# glmM – Phosphoglucosamine mutase in Bacillus subtilis [O34824]

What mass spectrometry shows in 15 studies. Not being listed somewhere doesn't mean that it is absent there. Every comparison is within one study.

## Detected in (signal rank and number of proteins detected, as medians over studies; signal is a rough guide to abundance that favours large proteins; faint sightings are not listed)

* cultured cells | no. 230 of 1600 (9 studies, middle half 200 to 260)
* spores | no. 240 of 1500 (2 studies, 240 to 250)
* pellicle biofilm | no. 310 of 2500 (1 study)
* spores and germinating cells | no. 240 of 1500 (1 study)

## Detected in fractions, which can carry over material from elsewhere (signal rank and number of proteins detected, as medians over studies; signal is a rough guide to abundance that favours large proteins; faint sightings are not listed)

* cultured cells, soluble fraction | no. 160 of 1700 (1 study)
* cultured cells, culture medium | no. 180 of 1300 (1 study)
* cultured cells, cytosol | no. 200 of 800 (1 study)